== Drosophila melanogaster Mitochondrial-processing peptidase subunit alpha (Dmel\CG8728) [Q7K3W2] ==

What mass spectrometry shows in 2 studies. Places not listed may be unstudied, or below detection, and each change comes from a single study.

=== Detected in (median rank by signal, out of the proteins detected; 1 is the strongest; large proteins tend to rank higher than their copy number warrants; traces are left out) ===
- larva — #1600 of 5000 (1 study)
- prepupa — #2100 of 6900 (1 study)

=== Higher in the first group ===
- dissected guts of adult male Drosophila melanogaster; P. entomophila infection (6 h) vs uninfected: 2.6× (n=5)
- dissected guts of adult male Drosophila melanogaster; P. entomophila infection (16 h) vs uninfected: 3.4× (n=5)
- dissected guts of adult female Drosophila melanogaster; P. entomophila infection (16 h) vs uninfected: 3.4× (n=5)